Homo sapiens ISCU (Iron-sulfur cluster assembly enzyme ISCU) (entries 1 to 279 of 559)

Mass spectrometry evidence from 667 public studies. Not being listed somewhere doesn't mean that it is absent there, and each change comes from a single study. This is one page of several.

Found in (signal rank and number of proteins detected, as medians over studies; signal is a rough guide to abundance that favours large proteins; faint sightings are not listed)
  motor cortex [#300 of 3000 (1 study)]
  germinal vesicle oocytes [#720 of 6000 (1 study)]
  2-cell embryo [#840 of 6100 (1 study)]
  pericytes (Homo sapiens with Severe acute respiratory syndrome coronavirus 2) [#970 of 6500 (1 study)]
  pericytes (Homo sapiens with Human immunodeficiency virus 1 with Severe acute respiratory syndrome coronavirus 2) [#1100 of 6500 (1 study)]
  dorsolateral prefrontal cortex [#770 of 2800 (1 study)]
  aortic smooth muscle cells [#1100 of 5300 (1 study)]
  prefrontal cortex [#1400 of 8500 (1 study)]
  right atrium [#1100 of 5200 (2 studies, 840 to 1400)]
  interventricular septum [#1100 of 5400 (1 study)]
  pericytes [#1400 of 6500 (1 study)]
  KM12SM cells [#1500 of 6700 (1 study)]
  metastatic tumor [#830 of 2100 (1 study)]
  N/TERT-1 keratinocytes [#1600 of 6900 (1 study)]
  heart left ventricle [#1400 of 5500 (3 studies, 790 to 2000)]
  oocytes [#830 of 1900 (1 study)]
  valve interstitial cells [#1700 of 7600 (1 study)]
  left ventricle [#1400 of 5000 (5 studies, 1000 to 3100)]
  blastocyst [#1500 of 5800 (1 study)]
  KM12C cells [#1700 of 6800 (1 study)]
  mesangial cells [#1700 of 6800 (1 study)]
  frontal cortex [#1300 of 4100 (3 studies, 1000 to 1600)]
  left atrium [#1500 of 5300 (1 study)]
  astrocytes (Homo sapiens with Human immunodeficiency virus 1 with Severe acute respiratory syndrome coronavirus 2) [#1600 of 5600 (1 study)]
  HFFF2 cells [#1700 of 6700 (1 study)]
  lymphoma cell lines [#2000 of 9100 (1 study)]
  sensorimotor cortex [#1200 of 3200 (1 study)]
  hippocampus [#1400 of 4100 (2 studies, 760 to 2100)]
  synovial membrane [#1900 of 7000 (1 study)]
  astrocytes (Homo sapiens with Severe acute respiratory syndrome coronavirus 2) [#1700 of 5600 (1 study)]
  Huh7 cells (Homo sapiens with SARS coronavirus) [#1800 of 6500 (1 study)]
  sperm [#1400 of 4000 (7 studies, 830 to 3100)]
  KMS-34 cells [#1500 of 4700 (1 study)]
  heart [#1300 of 3100 (4 studies, 1200 to 2500)]
  right atrial appendage [#1400 of 3900 (1 study)]
  brain [#1500 of 4300 (2 studies, 900 to 2100)]
  NCI-H292 cells [#1800 of 6000 (1 study)]
  BT40 cells [#1600 of 4600 (1 study)]
  cerebral cortex [#1800 of 5500 (4 studies, 850 to 3600)]
  BeWo b30 cells [#1500 of 4000 (1 study)]
  HFFF2 cells (Homo sapiens with Human betaherpesvirus 5) [#2000 of 6800 (1 study)]
  Huh7 cells (Homo sapiens with MERS coronavirus) [#2000 of 6900 (1 study)]
  astrocytes [#1800 of 5600 (1 study)]
  synovial fibroblasts [#1600 of 4100 (2 studies, 740 to 2400)]
  iPSC-derived midbrain dopaminergic neurons [#2100 of 6800 (2 studies, 1600 to 2500)]
  A431 cells [#2200 of 8000 (2 studies, 1200 to 3200)]
  cervical squamous cell carcinoma cells [#2000 of 6300 (1 study)]
  mobilized peripheral blood CD34+ cells [#2300 of 8300 (1 study)]
  middle temporal gyrus [#1400 of 3200 (1 study)]
  mature monocyte-derived dendritic cells [#1600 of 3800 (1 study)]
  white matter [#1800 of 5200 (2 studies, 1800 to 1900)]
  T-ALL cells [#2200 of 7500 (1 study)]
  monocyte-derived mature dendritic cells [#1600 of 3900 (1 study)]
  Huh7 cells (Homo sapiens with Severe acute respiratory syndrome coronavirus 2) [#2000 of 5900 (2 studies)]
  occipital cortex [#1600 of 3800 (1 study)]
  proximal tubular epithelial cells [#2100 of 6400 (1 study)]
  pancreatic cancer cell lines [#1600 of 3500 (1 study)]
  RPMI-8226 cells [#2100 of 6200 (2 studies)]
  ovarian clear cell carcinoma cells [#2100 of 6100 (1 study)]
  A2780 cells [#2300 of 7300 (3 studies, 1300 to 4400)]
  chronic lymphocytic leukemia cells [#1700 of 4000 (2 studies, 1700 to 1800)]
  iPSC-derived astrocytes [#2300 of 6800 (3 studies, 1900 to 2600)]
  colon cancer cells [#2200 of 6100 (1 study)]
  MM.1S cells [#2000 of 5400 (7 studies, 1100 to 3400)]
  LP-1 cells [#2500 of 8100 (1 study)]
  pancreatic neuroendocrine neoplasm [#2300 of 7000 (1 study)]
  A549-hACE2 cells [#2300 of 6700 (1 study)]
  iPSC-derived cardiomyocytes [#2600 of 8500 (2 studies, 2500 to 2600)]
  293T cells [#2500 of 7600 (1 study)]
  SW1710 cells [#1400 of 2500 (1 study)]
  A549-hACE2 cells (Homo sapiens with Severe acute respiratory syndrome coronavirus 2) [#2300 of 6700 (1 study)]
  THP-1 macrophages (Homo sapiens with Vaccinia virus) [#2400 of 7200 (1 study)]
  myocardium [#2200 of 6000 (1 study)]
  GP2d cells [#2300 of 6700 (1 study)]
  iPSC-derived retinal pigment epithelium [#2500 of 7600 (1 study)]
  293T cells (Homo sapiens with Severe acute respiratory syndrome coronavirus 2) [#2500 of 7600 (1 study)]
  renal proximal tubular epithelial cells (Homo sapiens with BK polyomavirus) [#2300 of 6400 (1 study)]
  renal proximal tubular epithelial cells [#2300 of 6400 (1 study)]
  pheochromocytoma cells [#1800 of 3600 (1 study)]
  GSC456 glioblastoma stem cells [#2400 of 7000 (1 study)]
  T47D cells [#2000 of 4800 (4 studies, 1700 to 3000)]
  osteosarcoma cells [#2500 of 7100 (1 study)]
  imBMEP-A cells [#1800 of 3500 (1 study)]
  temporal lobe [#1800 of 3800 (1 study)]
  telencephalic organoids [#2300 of 5900 (1 study)]
  adrenal gland [#2300 of 6300 (3 studies, 1600 to 4700)]
  cardiac microtissues [#1600 of 2800 (1 study)]
  SW480 cells [#2500 of 6900 (7 studies, 1800 to 4700)]
  teratoma [#1700 of 3400 (1 study)]
  neutrophils [#1500 of 2500 (1 study)]
  osteoblasts [#2500 of 7100 (1 study)]
  Caco-2 cells [#2200 of 5200 (5 studies, 1900 to 2700)]
  mature monocyte-derived dendritic cells (Homo sapiens with human herpesvirus 1) [#1900 of 3800 (1 study)]
  colorectal cancer organoids [#2400 of 6200 (1 study)]
  EBC-1 cells [#2100 of 5000 (2 studies, 1300 to 2900)]
  Calu-3 cells (Homo sapiens with Severe acute respiratory syndrome coronavirus 2) [#2600 of 7400 (3 studies, 2200 to 3200)]
  OPM-2 cells [#2700 of 8100 (1 study)]
  hematopoietic stem cells [#1800 of 3500 (1 study)]
  THP-1 macrophages [#2300 of 5500 (6 studies, 1100 to 2700)]
  bone marrow mesenchymal stem cells [#2600 of 7100 (1 study)]
  HMC3 cells [#2800 of 8100 (2 studies, 2400 to 3100)]
  HepG2 cells [#2600 of 7200 (15 studies, middle half 2200 to 3100)]
  K029A cells [#2500 of 6600 (1 study)]
  pancreatic tumor [#2800 of 8200 (2 studies, 2500 to 3100)]
  SNU-C5 cells (Homo sapiens with Escherichia coli) [#2900 of 9100 (1 study)]
  substantia nigra [#2200 of 5000 (2 studies, 1500 to 2900)]
  bone marrow plasma cells [#2200 of 4900 (2 studies, 1600 to 2700)]
  fibroblasts (Homo sapiens with Human betaherpesvirus 5) [#2600 of 6900 (1 study)]
  MCF-7 cells [#2500 of 6500 (18 studies, middle half 2100 to 3100)]
  pancreatic cancer cells [#2500 of 6300 (3 studies, 2200 to 3100)]
  monocyte-derived mature dendritic cells (Homo sapiens with Human alphaherpesvirus 1) [#2000 of 3900 (1 study)]
  giant cell tumor of bone cells [#2600 of 7000 (1 study)]
  colorectal tumor [#2800 of 8000 (2 studies, 2000 to 3600)]
  myotubes [#1600 of 2500 (1 study)]
  CuFi-5 cells [#1900 of 3700 (1 study)]
  SEM cells [#2900 of 8100 (1 study)]
  SNU-C5 cells [#2800 of 8000 (1 study)]
  AMO-1 cells [#2300 of 5300 (1 study)]
  amniotic fluid cells [#1700 of 2700 (1 study)]
  trophectoderm-like cells [#3000 of 8600 (1 study)]
  cancer cell lines [#2700 of 6900 (2 studies, 2200 to 3200)]
  left atrial appendage [#1500 of 2200 (1 study)]
  T2 cells [#2200 of 4700 (1 study)]
  leukemic stem/progenitor cells [#2900 of 7800 (1 study)]
  U-87 MG cells [#2900 of 7900 (2 studies, 2600 to 3100)]
  meninges [#1600 of 2400 (1 study)]
  cultured breast cell line [#2700 of 6900 (1 study)]
  LNCaP cells [#2900 of 7700 (2 studies, 2200 to 3500)]
  PEO1 cells [#2600 of 6300 (1 study)]
  foreskin fibroblasts [#2800 of 7200 (1 study)]
  Ishikawa cells [#2700 of 6800 (1 study)]
  U251 cells [#2700 of 6600 (2 studies, 2400 to 2900)]
  hepatic stellate cells [#2600 of 6400 (1 study)]
  podocytes [#1800 of 2900 (1 study)]
  H460 cells [#2300 of 4800 (2 studies, 2000 to 2600)]
  1321N1 cells [#3400 of 11000 (1 study)]
  Huh7 xenograft tumor (Homo sapiens with Mus musculus) [#2200 of 4400 (1 study)]
  kidney cortex [#2600 of 6200 (1 study)]
  LNCaP AI cells [#2700 of 6700 (1 study)]
  iPSC-derived midbrain progenitor cells [#2700 of 6700 (1 study)]
  MIA PaCa-2 cells [#2600 of 6100 (5 studies, 2400 to 4500)]
  temporal cortex [#2300 of 4800 (2 studies, 1800 to 2800)]
  H1944 cells [#1700 of 2700 (1 study)]
  EA.hy926 cells [#3000 of 7900 (2 studies, 2200 to 3700)]
  microglia [#2800 of 7200 (1 study)]
  SK-N-BE(2)-C cells [#2300 of 4700 (1 study)]
  skin-derived mast cells [#2100 of 4100 (1 study)]
  Calu-3 cells [#2900 of 7400 (2 studies, 1900 to 3900)]
  SiHa cells (Homo sapiens with Human papillomavirus type 16) [#2100 of 3900 (1 study)]
  myospheres [#1700 of 2500 (1 study)]
  kidney [#1800 of 3000 (3 studies, 1200 to 3700)]
  monocyte-derived mature dendritic cells (Homo sapiens with Human alphaherpesvirus 2) [#2100 of 3900 (1 study)]
  embryoid bodies [#2900 of 7200 (1 study)]
  low-grade serous ovarian carcinoma cell lines [#2500 of 5500 (1 study)]
  hepatocytes [#2400 of 4800 (4 studies, 1900 to 3200)]
  coronary artery smooth muscle cells [#2000 of 3400 (1 study)]
  skeletal muscle myotubes [#2000 of 3600 (1 study)]
  OVCAR-8 cells [#2700 of 6300 (2 studies, 2600 to 2800)]
  OV231 cells [#2900 of 7200 (1 study)]
  bone marrow mesenchymal stromal cells [#2400 of 4800 (2 studies)]
  K562 cells [#2800 of 6900 (16 studies, middle half 2500 to 3200)]
  fibroblasts (Homo sapiens with human cytomegalovirus) [#2800 of 6600 (1 study)]
  blood platelets [#2200 of 4100 (1 study)]
  SD-1 cells [#2600 of 5700 (1 study)]
  mature monocyte-derived dendritic cells (Homo sapiens with human herpesvirus 2) [#2100 of 3800 (1 study)]
  skin tumor [#2800 of 6500 (1 study)]
  high-grade glioma [#2300 of 4600 (1 study)]
  HEK293 Flp-In cells [#3200 of 8400 (1 study)]
  colon goblet cells [#2800 of 6800 (1 study)]
  dermal microvascular endothelial cells [#2800 of 6500 (1 study)]
  HSC-6 cells [#2000 of 3200 (1 study)]
  Kasumi-1 cells [#2300 of 4500 (3 studies, 2300 to 3600)]
  JHOC-5 cells [#2900 of 6900 (2 studies, 2500 to 3200)]
  transplanted colon organoids [#2800 of 6700 (1 study)]
  SCC-25 cells [#2000 of 3300 (1 study)]
  glioblastoma primary cells [#2000 of 3200 (1 study)]
  NB4 cells [#2700 of 6000 (1 study)]
  RD cells [#3100 of 7700 (2 studies, 2100 to 4000)]
  HCC1937 cells [#2200 of 4100 (1 study)]
  fibroblasts [#2900 of 6800 (3 studies, 2200 to 4400)]
  acute myeloid leukemia cells [#2300 of 4300 (1 study)]
  kidney tubulointerstitium [#2900 of 6800 (1 study)]
  monocyte-derived macrophages [#2700 of 5700 (4 studies, 2100 to 3200)]
  OMM2.5 cells [#2000 of 3400 (1 study)]
  iPSC-derived macrophages [#2600 of 5300 (3 studies, 1500 to 3100)]
  H441 cells [#3100 of 7600 (3 studies, 2100 to 3100)]
  HPAF-II cells [#2500 of 4900 (1 study)]
  AML cells [#2800 of 6000 (3 studies, 2700 to 3000)]
  A549 cells (Homo sapiens with Influenza A virus) [#3000 of 7100 (4 studies, 2700 to 3800)]
  prostate cancer cells [#3000 of 7100 (3 studies, 1100 to 3300)]
  cerebral organoids [#3000 of 6800 (4 studies, 2200 to 4800)]
  MCF7 and T47D cells [#3100 of 7400 (1 study)]
  BE(2)-C cells [#2600 of 5400 (2 studies, 1600 to 3700)]
  A375 cells [#3100 of 7400 (6 studies, 2200 to 4900)]
  bladder cancer cell lines [#2500 of 4900 (1 study)]
  Merkel cell carcinoma xenograft tumor (Homo sapiens with Mus musculus) [#3700 of 11000 (1 study)]
  Flp-In 293 cells [#3200 of 7700 (1 study)]
  induced neurons [#3100 of 7600 (3 studies, 2400 to 3800)]
  CD4+ T cells [#3200 of 7700 (2 studies, 3000 to 3400)]
  HLE-B3 cells [#2500 of 4600 (1 study)]
  nasal epithelium ALI culture [#2400 of 4300 (1 study)]
  ARPE-19 cells [#3300 of 8300 (1 study)]
  tumor [#2900 of 6200 (1 study)]
  Huh7 cells [#3100 of 7400 (9 studies, middle half 1900 to 3400)]
  melanoma [#3100 of 7400 (2 studies, 2500 to 3700)]
  22Rv1 cells [#2900 of 6300 (4 studies, 2000 to 3200)]
  A549 cells [#3000 of 6700 (18 studies, middle half 2600 to 3600)]
  NALM-6 cells [#3300 of 8100 (1 study)]
  U937 cells [#2900 of 6400 (3 studies, 2100 to 3300)]
  A549-ACE2 cells (Homo sapiens with Severe acute respiratory syndrome coronavirus 2) [#2700 of 5500 (2 studies, 2300 to 3100)]
  HEK293 cells [#3100 of 7100 (27 studies, middle half 2400 to 4000)]
  cerebellum [#2300 of 3800 (2 studies, 2200 to 2400)]
  HUVEC [#3100 of 7300 (4 studies, 2600 to 5100)]
  PC-3 cells [#3100 of 7200 (6 studies, 2000 to 3500)]
  skin fibroblasts [#2300 of 3800 (3 studies, 810 to 2500)]
  SK-N-SH cells (Homo sapiens with Severe acute respiratory syndrome coronavirus 2) [#2500 of 4600 (1 study)]
  HL-60 cells [#2800 of 5700 (3 studies, 2600 to 4100)]
  PLB-985 cells [#2900 of 5900 (1 study)]
  memory T cells [#2800 of 5500 (1 study)]
  MEL202 R625G-DEG cells [#3300 of 7900 (1 study)]
  cardiac fibroblasts [#2300 of 3900 (1 study)]
  Capan-2 cells [#2600 of 4900 (1 study)]
  Jurkat cells [#3100 of 6700 (12 studies, middle half 2600 to 3800)]
  gastric cancer cell lines [#3200 of 7500 (1 study)]
  UM-UC-3 cells [#2700 of 5200 (1 study)]
  HCT116 cells [#3100 of 6700 (19 studies, middle half 2600 to 3700)]
  colon organoids [#3200 of 7500 (1 study)]
  HSMM-C3 cells [#2400 of 4100 (1 study)]
  SK-N-BE(2) cells [#3100 of 6800 (2 studies, 2500 to 3700)]
  MCF10A cells [#3100 of 6800 (6 studies, 1800 to 4800)]
  peripheral blood mononuclear cells [#2900 of 5900 (3 studies, 2700 to 4000)]
  Caco-2 cells (Homo sapiens with Severe acute respiratory syndrome coronavirus 2) [#2700 of 5200 (3 studies, 2200 to 3200)]
  SET-2 cells [#2900 of 5900 (1 study)]
  HaCaT cells (Homo sapiens with Human alphaherpesvirus 1) [#2900 of 5800 (1 study)]
  OKF6/TERT1 cells [#2400 of 4100 (1 study)]
  BT-549 cells [#3200 of 7200 (2 studies, 2900 to 3600)]
  A549-ACE2 cells [#2900 of 5700 (2 studies, 2200 to 3600)]
  dental pulp stem cells [#2500 of 4400 (1 study)]
  iPSC-derived microglia [#3100 of 6700 (2 studies, 2700 to 3600)]
  RH36 cells [#2500 of 4300 (1 study)]
  adipocytes [#2300 of 3700 (2 studies, 1700 to 2900)]
  HPNE cells [#2700 of 4900 (1 study)]
  CD34+ hematopoietic stem/progenitor cells [#3200 of 7000 (1 study)]
  iPSC-derived myoblasts [#2900 of 5700 (1 study)]
  embryonic stem cells [#3300 of 7200 (5 studies, 2900 to 4200)]
  premotor cortex [#2300 of 3700 (1 study)]
  prostate cancer organoids [#3200 of 7100 (1 study)]
  glioblastoma cells [#3600 of 8700 (2 studies, 3500 to 3700)]
  iPSC-derived astrocytes (Homo sapiens with JC polyomavirus) [#3400 of 7600 (1 study)]
  nasal epithelium ALI culture (Homo sapiens with Severe acute respiratory syndrome coronavirus 2) [#2500 of 4300 (1 study)]
  stem cell-derived islets [#2600 of 4700 (1 study)]
  SaOS-2 cells [#2800 of 5400 (2 studies, 1500 to 4200)]
  naive pluripotent stem cells [#2500 of 4300 (1 study)]
  LGG275 astrocytoma cells [#2800 of 5300 (1 study)]
  lung [#3500 of 8300 (2 studies, 3400 to 3600)]
  endometrium [#2400 of 4000 (1 study)]
  JJN-3 cells [#3600 of 8400 (1 study)]
  U1 cells (Homo sapiens with Human immunodeficiency virus 1) [#3100 of 6400 (1 study)]
  MRC-5 cells [#3000 of 5900 (1 study)]
  1BR3-hTERT cells [#3400 of 7400 (1 study)]
  BT-20 cells [#3000 of 6000 (2 studies, 2300 to 3700)]
  dentate gyrus [#2700 of 4900 (1 study)]
  N/TERT keratinocytes [#2700 of 4700 (1 study)]
  dermal fibroblasts [#3000 of 5900 (5 studies, 2100 to 3600)]
  mesenchymal stem cells [#3100 of 6300 (3 studies, 1800 to 4200)]
  colon [#2700 of 4800 (3 studies, 2500 to 3200)]
  naive T cells [#2900 of 5400 (1 study)]
  HEL92.1.7 cells [#3000 of 5800 (1 study)]
  GAMG cells [#3400 of 7400 (1 study)]
  HT-29 cells [#3600 of 8300 (4 studies, 3100 to 4200)]
  RKO cells [#3400 of 7100 (4 studies, 2200 to 4100)]
  LS174T cells [#3100 of 6000 (1 study)]
  HaCaT cells [#3400 of 7100 (4 studies, 2200 to 4600)]
  KCNR cells [#3700 of 8700 (1 study)]
  testis [#3000 of 5700 (1 study)]
  Panc 10.05 cells [#3000 of 5500 (1 study)]
  BLM cells [#3500 of 7700 (1 study)]
  MRC-5 cells (Homo sapiens with Simian adenovirus Y25 with Severe acute respiratory syndrome coronavirus 2) [#3100 of 5900 (1 study)]
  ML-2 cells [#3100 of 5800 (1 study)]